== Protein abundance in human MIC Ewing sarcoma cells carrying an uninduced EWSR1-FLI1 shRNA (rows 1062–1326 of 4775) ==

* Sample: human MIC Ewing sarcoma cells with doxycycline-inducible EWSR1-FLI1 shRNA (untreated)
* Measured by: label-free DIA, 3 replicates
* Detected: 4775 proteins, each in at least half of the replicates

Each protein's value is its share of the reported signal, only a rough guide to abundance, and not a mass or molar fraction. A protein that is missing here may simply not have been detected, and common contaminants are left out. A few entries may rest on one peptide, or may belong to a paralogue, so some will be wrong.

1062. AP-2 complex subunit mu (AP2M1) [Q96CW1] | 150 ppm
1063. Activity-dependent neuroprotector homeobox protein (ADNP) [Q9H2P0] | 150 ppm
1064. Nicotinamide phosphoribosyltransferase (NAMPT) [P43490] | 150 ppm
1065. Sorting and assembly machinery component 50 homolog (SAMM50) [Q9Y512] | 150 ppm
1066. Large ribosomal subunit protein eL34 (RPL34) [P49207] | 150 ppm
1067. Katanin p60 ATPase-containing subunit A-like 2 (KATNAL2) [Q8IYT4] | 150 ppm
1068. V-type proton ATPase subunit C 1 (ATP6V1C1) [P21283] | 150 ppm
1069. Selenide, water dikinase 1 (SEPHS1) [P49903] | 150 ppm
1070. Protein PRRC2A (PRRC2A) [P48634] | 150 ppm
1071. NEDD8-activating enzyme E1 catalytic subunit (UBA3) [Q8TBC4] | 140 ppm
1072. Kinesin light chain 1 (KLC1) [Q07866] | 140 ppm
1073. Thimet oligopeptidase (THOP1) [P52888] | 140 ppm
1074. SWI/SNF complex subunit SMARCC2 (SMARCC2) [Q8TAQ2] | 140 ppm
1075. Mannosyl-oligosaccharide glucosidase (MOGS) [Q13724] | 140 ppm
1076. Dystonin (DST) [Q03001] | 140 ppm
1077. Ras-related protein Rab-5C (RAB5C) [P51148] | 140 ppm
1078. DNA ligase 1 (LIG1) [P18858] | 140 ppm
1079. Mini-chromosome maintenance complex-binding protein (MCMBP) [Q9BTE3] | 140 ppm
1080. Polyadenylate-binding protein-interacting protein 1 (PAIP1) [Q9H074] | 140 ppm
1081. Zinc finger RNA-binding protein (ZFR) [Q96KR1] | 140 ppm
1082. Perilipin-3 (PLIN3) [O60664] | 140 ppm
1083. Symplekin (SYMPK) [Q92797] | 140 ppm
1084. SWI/SNF-related matrix-associated actin-dependent regulator of chromatin subfamily A member 4 (SMARCA4) [P51532] | 140 ppm
1085. Urotensin-2 (UTS2) [O95399] | 140 ppm
1086. Acetyl-CoA carboxylase 1 (ACACA) [Q13085] | 140 ppm
1087. Serine/threonine-protein phosphatase PP1-beta catalytic subunit (PPP1CB) [P62140] | 140 ppm
1088. Cleavage and polyadenylation specificity factor subunit 2 (CPSF2) [Q9P2I0] | 140 ppm
1089. 3-hydroxyisobutyryl-CoA hydrolase, mitochondrial (HIBCH) [Q6NVY1] | 140 ppm
1090. Eukaryotic peptide chain release factor GTP-binding subunit ERF3A (GSPT1) [P15170] | 140 ppm
1091. ADP-ribosylation factor GTPase-activating protein 2 (ARFGAP2) [Q8N6H7] | 140 ppm
1092. Clustered mitochondria protein homolog (CLUH) [O75153] | 140 ppm
1093. Aldehyde dehydrogenase family 3 member A2 (ALDH3A2) [P51648] | 140 ppm
1094. Collagen alpha-1(III) chain (COL3A1) [P02461] | 140 ppm
1095. Dolichyl-diphosphooligosaccharide--protein glycosyltransferase subunit STT3B (STT3B) [Q8TCJ2] | 140 ppm
1096. Thioredoxin (TXN) [P10599] | 140 ppm
1097. Protein SEC13 homolog (SEC13) [P55735] | 140 ppm
1098. Drebrin-like protein (DBNL) [Q9UJU6] | 140 ppm
1099. Mitochondrial import receptor subunit TOM22 homolog (TOMM22) [Q9NS69] | 140 ppm
1100. Probable phosphoglycerate mutase 4 (PGAM4) [Q8N0Y7] | 140 ppm
1101. GTP-binding protein 1 (GTPBP1) [O00178] | 140 ppm
1102. Atlastin-3 (ATL3) [Q6DD88] | 140 ppm
1103. Small acidic protein (SMAP) [O00193] | 140 ppm
1104. Tubulin alpha-4A chain (TUBA4A) [P68366] | 140 ppm
1105. WD repeat-containing protein 43 (WDR43) [Q15061] | 140 ppm
1106. ATP-dependent RNA helicase DDX24 (DDX24) [Q9GZR7] | 140 ppm
1107. Protein transport protein Sec23B (SEC23B) [Q15437] | 140 ppm
1108. Sorting nexin-2 (SNX2) [O60749] | 140 ppm
1109. SWI/SNF-related matrix-associated actin-dependent regulator of chromatin subfamily B member 1 (SMARCB1) [Q12824] | 140 ppm
1110. Serine/threonine-protein phosphatase 2A 55 kDa regulatory subunit B alpha isoform (PPP2R2A) [P63151] | 140 ppm
1111. Protein XRP2 (RP2) [O75695] | 140 ppm
1112. RNA-binding protein 3 (RBM3) [P98179] | 140 ppm
1113. CLIP-associating protein 1 (CLASP1) [Q7Z460] | 140 ppm
1114. RNA 2'-O-methyltransferase FBLL1 (FBLL1) [A6NHQ2] | 140 ppm
1115. Unconventional myosin-Ib (MYO1B) [O43795] | 140 ppm
1116. Cation-dependent mannose-6-phosphate receptor (M6PR) [P20645] | 140 ppm
1117. Mitotic spindle assembly checkpoint protein MAD2A (MAD2L1) [Q13257] | 140 ppm
1118. Arf-GAP with SH3 domain, ANK repeat and PH domain-containing protein 2 (ASAP2) [O43150] | 140 ppm
1119. Histone H1.4 (H1-4) [P10412] | 140 ppm
1120. MICOS complex subunit MIC27 (APOOL) [Q6UXV4] | 140 ppm
1121. Pescadillo homolog (PES1) [O00541] | 130 ppm
1122. Replication factor C subunit 4 (RFC4) [P35249] | 130 ppm
1123. Replication protein A 32 kDa subunit (RPA2) [P15927] | 130 ppm
1124. Acylglycerol kinase, mitochondrial (AGK) [Q53H12] | 130 ppm
1125. FAST kinase domain-containing protein 4 (TBRG4) [Q969Z0] | 130 ppm
1126. Glycylpeptide N-tetradecanoyltransferase 1 (NMT1) [P30419] | 130 ppm
1127. GDP-fucose protein O-fucosyltransferase 1 (POFUT1) [Q9H488] | 130 ppm
1128. Glyoxylate reductase/hydroxypyruvate reductase (GRHPR) [Q9UBQ7] | 130 ppm
1129. NEDD8 ultimate buster 1 (NUB1) [Q9Y5A7] | 130 ppm
1130. BAG family molecular chaperone regulator 3 (BAG3) [O95817] | 130 ppm
1131. Importin subunit alpha-5 (KPNA1) [P52294] | 130 ppm
1132. Methyl-CpG-binding domain protein 3 (MBD3) [O95983] | 130 ppm
1133. Serine/threonine-protein phosphatase 5 (PPP5C) [P53041] | 130 ppm
1134. Amidophosphoribosyltransferase (PPAT) [Q06203] | 130 ppm
1135. Glycogen [starch] synthase, muscle (GYS1) [P13807] | 130 ppm
1136. Omega-amidase NIT2 (NIT2) [Q9NQR4] | 130 ppm
1137. Nck-associated protein 1 (NCKAP1) [Q9Y2A7] | 130 ppm
1138. ADP/ATP translocase 3 (SLC25A6) [P12236] | 130 ppm
1139. Dedicator of cytokinesis protein 10 (DOCK10) [Q96BY6] | 130 ppm
1140. Ribose-phosphate pyrophosphokinase 1 (PRPS1) [P60891] | 130 ppm
1141. Methylosome protein WDR77 (WDR77) [Q9BQA1] | 130 ppm
1142. UV excision repair protein RAD23 homolog B (RAD23B) [P54727] | 130 ppm
1143. Probable ATP-dependent RNA helicase DDX27 (DDX27) [Q96GQ7] | 130 ppm
1144. Pre-mRNA-processing factor 40 homolog A (PRPF40A) [O75400] | 130 ppm
1145. BUB3-interacting and GLEBS motif-containing protein ZNF207 (ZNF207) [O43670] | 130 ppm
1146. Replication factor C subunit 2 (RFC2) [P35250] | 130 ppm
1147. UV excision repair protein RAD23 homolog A (RAD23A) [P54725] | 130 ppm
1148. CYFIP-related Rac1 interactor A (CYRIA) [Q9H0Q0] | 130 ppm
1149. Ribosome biogenesis protein WDR12 (WDR12) [Q9GZL7] | 130 ppm
1150. Zinc finger protein 512 (ZNF512) [Q96ME7] | 130 ppm
1151. Mitochondrial inner membrane m-AAA protease component AFG3L2 (AFG3L2) [Q9Y4W6] | 130 ppm
1152. Reticulocalbin-2 (RCN2) [Q14257] | 130 ppm
1153. Protein SGT1 homolog (SUGT1) [Q9Y2Z0] | 130 ppm
1154. Glutathione S-transferase 3, mitochondrial (MGST3) [O14880] | 130 ppm
1155. Apolipoprotein E (APOE) [P02649] | 130 ppm
1156. Ubiquitin carboxyl-terminal hydrolase isozyme L5 (UCHL5) [Q9Y5K5] | 130 ppm
1157. Proteasome activator complex subunit 3 (PSME3) [P61289] | 130 ppm
1158. Electron transfer flavoprotein subunit alpha, mitochondrial (ETFA) [P13804] | 130 ppm
1159. Catenin alpha-1 (CTNNA1) [P35221] | 130 ppm
1160. Cleavage stimulation factor subunit 3 (CSTF3) [Q12996] | 130 ppm
1161. Coatomer subunit epsilon (COPE) [O14579] | 130 ppm
1162. Glutathione S-transferase Mu 4 (GSTM4) [Q03013] | 130 ppm
1163. Pseudouridylate synthase 7 homolog (PUS7) [Q96PZ0] | 130 ppm
1164. GPI-anchor transamidase component PIGT (PIGT) [Q969N2] | 130 ppm
1165. Cytotoxic granule associated RNA binding protein TIA1 (TIA1) [P31483] | 130 ppm
1166. Ras-related protein Rab-14 (RAB14) [P61106] | 130 ppm
1167. Leucine-rich repeat-containing protein 40 (LRRC40) [Q9H9A6] | 130 ppm
1168. 10 kDa heat shock protein, mitochondrial (HSPE1) [P61604] | 130 ppm
1169. Emerin (EMD) [P50402] | 130 ppm
1170. Regulation of nuclear pre-mRNA domain-containing protein 1B (RPRD1B) [Q9NQG5] | 130 ppm
1171. DnaJ homolog subfamily B member 11 (DNAJB11) [Q9UBS4] | 130 ppm
1172. Exosome complex component 10 (EXOSC10) [Q01780] | 130 ppm
1173. Pyridoxal kinase (PDXK) [O00764] | 130 ppm
1174. Tubulin-folding cofactor B (TBCB) [Q99426] | 130 ppm
1175. DnaJ homolog subfamily C member 13 (DNAJC13) [O75165] | 130 ppm
1176. Heat shock-related 70 kDa protein 2 (HSPA2) [P54652] | 120 ppm
1177. TIP41-like protein (TIPRL) [O75663] | 120 ppm
1178. Proteasome adapter and scaffold protein ECM29 (ECPAS) [Q5VYK3] | 120 ppm
1179. Apoptosis regulator BAX (BAX) [Q07812] | 120 ppm
1180. Exportin-T (XPOT) [O43592] | 120 ppm
1181. Lymphokine-activated killer T-cell-originated protein kinase (PBK) [Q96KB5] | 120 ppm
1182. Calcium homeostasis endoplasmic reticulum protein (CHERP) [Q8IWX8] | 120 ppm
1183. DCC-interacting protein 13-alpha (APPL1) [Q9UKG1] | 120 ppm
1184. Nuclear pore complex protein Nup98-Nup96 (NUP98) [P52948] | 120 ppm
1185. TP53-binding protein 1 (TP53BP1) [Q12888] | 120 ppm
1186. NADH dehydrogenase [ubiquinone] iron-sulfur protein 2, mitochondrial (NDUFS2) [O75306] | 120 ppm
1187. Adenylosuccinate lyase (ADSL) [P30566] | 120 ppm
1188. E3 UFM1-protein ligase 1 (UFL1) [O94874] | 120 ppm
1189. Haloacid dehalogenase-like hydrolase domain-containing 5 (HDHD5) [Q9BXW7] | 120 ppm
1190. Complement C3 (C3) [P01024] | 120 ppm
1191. Ribose-phosphate pyrophosphokinase 2 (PRPS2) [P11908] | 120 ppm
1192. Radixin (RDX) [P35241] | 120 ppm
1193. Catalase (CAT) [P04040] | 120 ppm
1194. Proteasome subunit beta type-3 (PSMB3) [P49720] | 120 ppm
1195. Tumor protein D52 (TPD52) [P55327] | 120 ppm
1196. Pogo transposable element with ZNF domain (POGZ) [Q7Z3K3] | 120 ppm
1197. Ras suppressor protein 1 (RSU1) [Q15404] | 120 ppm
1198. Endoplasmic reticulum resident protein 44 (ERP44) [Q9BS26] | 120 ppm
1199. Bifunctional methylenetetrahydrofolate dehydrogenase/cyclohydrolase, mitochondrial (MTHFD2) [P13995] | 120 ppm
1200. Golgin subfamily A member 4 (GOLGA4) [Q13439] | 120 ppm
1201. Translation initiation factor eIF2B subunit epsilon (EIF2B5) [Q13144] | 120 ppm
1202. Guanine nucleotide-binding protein-like 3 (GNL3) [Q9BVP2] | 120 ppm
1203. Transportin-3 (TNPO3) [Q9Y5L0] | 120 ppm
1204. Xaa-Pro dipeptidase (PEPD) [P12955] | 120 ppm
1205. DNA repair protein RAD50 (RAD50) [Q92878] | 120 ppm
1206. Condensin complex subunit 2 (NCAPH) [Q15003] | 120 ppm
1207. Pre-mRNA-splicing regulator WTAP (WTAP) [Q15007] | 120 ppm
1208. Reticulocalbin-3 (RCN3) [Q96D15] | 120 ppm
1209. Protocadherin gamma-C4 (PCDHGC4) [Q9Y5F7] | 120 ppm
1210. Protein adenylyltransferase SelO, mitochondrial (SELENOO) [Q9BVL4] | 120 ppm
1211. Annexin A7 (ANXA7) [P20073] | 120 ppm
1212. Rho guanine nucleotide exchange factor 2 (ARHGEF2) [Q92974] | 120 ppm
1213. Cathepsin B (CTSB) [P07858] | 120 ppm
1214. High mobility group protein HMG-I/HMG-Y (HMGA1) [P17096] | 120 ppm
1215. Protein kinase C and casein kinase substrate in neurons protein 2 (PACSIN2) [Q9UNF0] | 120 ppm
1216. Proteasome subunit beta type-7 (PSMB7) [Q99436] | 120 ppm
1217. ATPase family AAA domain-containing protein 2 (ATAD2) [Q6PL18] | 120 ppm
1218. Dedicator of cytokinesis protein 8 (DOCK8) [Q8NF50] | 120 ppm
1219. tRNA methyltransferase 10 homolog C (TRMT10C) [Q7L0Y3] | 120 ppm
1220. Transmembrane emp24 domain-containing protein 10 (TMED10) [P49755] | 120 ppm
1221. Fatty acid-binding protein 5 (FABP5) [Q01469] | 120 ppm
1222. Twinfilin-2 (TWF2) [Q6IBS0] | 120 ppm
1223. Eukaryotic translation initiation factor 5 (EIF5) [P55010] | 120 ppm
1224. Ephrin-B1 (EFNB1) [P98172] | 120 ppm
1225. Chromobox protein homolog 1 (CBX1) [P83916] | 120 ppm
1226. Focal adhesion kinase 1 (PTK2) [Q05397] | 120 ppm
1227. Superkiller complex protein 2 (SKIC2) [Q15477] | 120 ppm
1228. Translin-associated protein X (TSNAX) [Q99598] | 120 ppm
1229. Developmentally-regulated GTP-binding protein 1 (DRG1) [Q9Y295] | 120 ppm
1230. WW domain-binding protein 11 (WBP11) [Q9Y2W2] | 120 ppm
1231. Plasma membrane calcium-transporting ATPase 4 (ATP2B4) [P23634] | 120 ppm
1232. Poly(rC)-binding protein 3 (PCBP3) [P57721] | 120 ppm
1233. Histone-lysine N-methyltransferase SETD2 (SETD2) [Q9BYW2] | 120 ppm
1234. Luc7-like protein 3 (LUC7L3) [O95232] | 120 ppm
1235. Ribonucleoprotein PTB-binding 1 (RAVER1) [Q8IY67] | 120 ppm
1236. Signal recognition particle 14 kDa protein (SRP14) [P37108] | 120 ppm
1237. Ninein (NIN) [Q8N4C6] | 120 ppm
1238. Partitioning defective 3 homolog (PARD3) [Q8TEW0] | 120 ppm
1239. Sodium/potassium-transporting ATPase subunit beta-3 (ATP1B3) [P54709] | 120 ppm
1240. Mitochondrial import receptor subunit TOM34 (TOMM34) [Q15785] | 120 ppm
1241. Plexin-D1 (PLXND1) [Q9Y4D7] | 120 ppm
1242. Heat shock 70 kDa protein 14 (HSPA14) [Q0VDF9] | 120 ppm
1243. Platelet-activating factor acetylhydrolase IB subunit alpha2 (PAFAH1B2) [P68402] | 120 ppm
1244. Small subunit processome component 20 homolog (UTP20) [O75691] | 120 ppm
1245. THO complex subunit 1 (THOC1) [Q96FV9] | 120 ppm
1246. Peptidyl-prolyl cis-trans isomerase F, mitochondrial (PPIF) [P30405] | 120 ppm
1247. Splicing factor 3A subunit 2 (SF3A2) [Q15428] | 120 ppm
1248. Protein transport protein Sec61 subunit gamma (SEC61G) [P60059] | 120 ppm
1249. Ectonucleoside triphosphate diphosphohydrolase 3 (ENTPD3) [O75355] | 120 ppm
1250. Serine/threonine-protein phosphatase 4 catalytic subunit (PPP4C) [P60510] | 120 ppm
1251. Complex I assembly factor ACAD9, mitochondrial (ACAD9) [Q9H845] | 120 ppm
1252. Secretory carrier-associated membrane protein 3 (SCAMP3) [O14828] | 120 ppm
1253. WD repeat-containing protein 36 (WDR36) [Q8NI36] | 120 ppm
1254. Mediator of DNA damage checkpoint protein 1 (MDC1) [Q14676] | 120 ppm
1255. Vesicle-associated membrane protein-associated protein B/C (VAPB) [O95292] | 120 ppm
1256. Zyxin (ZYX) [Q15942] | 110 ppm
1257. AP-3 complex subunit beta-1 (AP3B1) [O00203] | 110 ppm
1258. 2-oxoglutarate dehydrogenase complex component E1 (OGDH) [Q02218] | 110 ppm
1259. SNW domain-containing protein 1 (SNW1) [Q13573] | 110 ppm
1260. Phytanoyl-CoA dioxygenase domain-containing protein 1 (PHYHD1) [Q5SRE7] | 110 ppm
1261. Tyrosine-protein kinase Yes (YES1) [P07947] | 110 ppm
1262. Translocon-associated protein subunit delta (SSR4) [P51571] | 110 ppm
1263. Vacuolar protein sorting-associated protein 26A (VPS26A) [O75436] | 110 ppm
1264. Calponin-3 (CNN3) [Q15417] | 110 ppm
1265. Tyrosine-protein phosphatase non-receptor type 13 (PTPN13) [Q12923] | 110 ppm
1266. Helicase MOV-10 (MOV10) [Q9HCE1] | 110 ppm
1267. Hexokinase-1 (HK1) [P19367] | 110 ppm
1268. Alpha-aminoadipic semialdehyde synthase, mitochondrial (AASS) [Q9UDR5] | 110 ppm
1269. Uroporphyrinogen decarboxylase (UROD) [P06132] | 110 ppm
1270. BRCA1-associated RING domain protein 1 (BARD1) [Q99728] | 110 ppm
1271. Alpha-adducin (ADD1) [P35611] | 110 ppm
1272. cAMP-dependent protein kinase type II-alpha regulatory subunit (PRKAR2A) [P13861] | 110 ppm
1273. Glutamate-rich WD repeat-containing protein 1 (GRWD1) [Q9BQ67] | 110 ppm
1274. Mitochondrial proton/calcium exchanger protein (LETM1) [O95202] | 110 ppm
1275. COP9 signalosome complex subunit 2 (COPS2) [P61201] | 110 ppm
1276. Adenine phosphoribosyltransferase (APRT) [P07741] | 110 ppm
1277. BCAS3 microtubule associated cell migration factor (BCAS3) [Q9H6U6] | 110 ppm
1278. General transcription factor IIH subunit 1 (GTF2H1) [P32780] | 110 ppm
1279. Isocitrate dehydrogenase [NAD] subunit beta, mitochondrial (IDH3B) [O43837] | 110 ppm
1280. Sister chromatid cohesion protein PDS5 homolog A (PDS5A) [Q29RF7] | 110 ppm
1281. ATP-dependent clpX-like chaperone, mitochondrial (CLPX) [O76031] | 110 ppm
1282. Metastasis-associated protein MTA1 (MTA1) [Q13330] | 110 ppm
1283. Thioredoxin domain-containing protein 5 (TXNDC5) [Q8NBS9] | 110 ppm
1284. NAD-capped RNA hydrolase NUDT12 (NUDT12) [Q9BQG2] | 110 ppm
1285. ATP synthase peripheral stalk subunit OSCP, mitochondrial (ATP5PO) [P48047] | 110 ppm
1286. Signal peptide peptidase (HM13) [Q8TCT9] | 110 ppm
1287. Ras-related protein Rab-1A (RAB1A) [P62820] | 110 ppm
1288. Rabankyrin-5 (ANKFY1) [Q9P2R3] | 110 ppm
1289. Exosome complex exonuclease RRP44 (DIS3) [Q9Y2L1] | 110 ppm
1290. Eukaryotic translation initiation factor 3 subunit J (EIF3J) [O75822] | 110 ppm
1291. Serine/threonine-protein kinase 4 (STK4) [Q13043] | 110 ppm
1292. Chromodomain-helicase-DNA-binding protein 3 (CHD3) [Q12873] | 110 ppm
1293. Tyrosine-protein phosphatase non-receptor type 1 (PTPN1) [P18031] | 110 ppm
1294. Ribosomal RNA processing protein 1 homolog A (RRP1) [P56182] | 110 ppm
1295. Single-stranded DNA-binding protein, mitochondrial (SSBP1) [Q04837] | 110 ppm
1296. Hydroxymethylglutaryl-CoA synthase, cytoplasmic (HMGCS1) [Q01581] | 110 ppm
1297. Spermatid perinuclear RNA-binding protein (STRBP) [Q96SI9] | 110 ppm
1298. 26S proteasome non-ATPase regulatory subunit 5 (PSMD5) [Q16401] | 110 ppm
1299. Cytochrome P450 20A1 (CYP20A1) [Q6UW02] | 110 ppm
1300. Microtubule-associated protein 1A (MAP1A) [P78559] | 110 ppm
1301. Ras-related protein Rab-13 (RAB13) [P51153] | 110 ppm
1302. UDP-N-acetylglucosamine--peptide N-acetylglucosaminyltransferase 110 kDa subunit (OGT) [O15294] | 110 ppm
1303. PH-interacting protein (PHIP) [Q8WWQ0] | 110 ppm
1304. Nuclear RNA export factor 1 (NXF1) [Q9UBU9] | 110 ppm
1305. Serine/threonine-protein kinase mTOR (MTOR) [P42345] | 110 ppm
1306. Golgi resident protein GCP60 (ACBD3) [Q9H3P7] | 110 ppm
1307. Pyruvate carboxylase, mitochondrial (PC) [P11498] | 110 ppm
1308. Protein unc-45 homolog A (UNC45A) [Q9H3U1] | 110 ppm
1309. Mitogen-activated protein kinase kinase kinase kinase 4 (MAP4K4) [O95819] | 110 ppm
1310. Hepatocyte growth factor-regulated tyrosine kinase substrate (HGS) [O14964] | 110 ppm
1311. Small ribosomal subunit protein eS12 (RPS12) [P25398] | 110 ppm
1312. U4/U6 small nuclear ribonucleoprotein Prp3 (PRPF3) [O43395] | 110 ppm
1313. Laminin subunit alpha-3 (LAMA3) [Q16787] | 110 ppm
1314. Sorbin and SH3 domain-containing protein 2 (SORBS2) [O94875] | 110 ppm
1315. Thioredoxin-like protein 1 (TXNL1) [O43396] | 110 ppm
1316. COP9 signalosome complex subunit 4 (COPS4) [Q9BT78] | 110 ppm
1317. Nucleoporin SEH1 (SEH1L) [Q96EE3] | 110 ppm
1318. 3'(2'),5'-bisphosphate nucleotidase 1 (BPNT1) [O95861] | 110 ppm
1319. Transcription elongation factor A protein 1 (TCEA1) [P23193] | 110 ppm
1320. Alpha-soluble NSF attachment protein (NAPA) [P54920] | 110 ppm
1321. Ribosome production factor 2 homolog (RPF2) [Q9H7B2] | 110 ppm
1322. Protein NDRG3 (NDRG3) [Q9UGV2] | 110 ppm
1323. Bystin (BYSL) [Q13895] | 110 ppm
1324. MICOS complex subunit MIC13 (MICOS13) [Q5XKP0] | 110 ppm
1325. Set1/Ash2 histone methyltransferase complex subunit ASH2 (ASH2L) [Q9UBL3] | 110 ppm
1326. Putative lipid scramblase CLPTM1 (CLPTM1) [O96005] | 110 ppm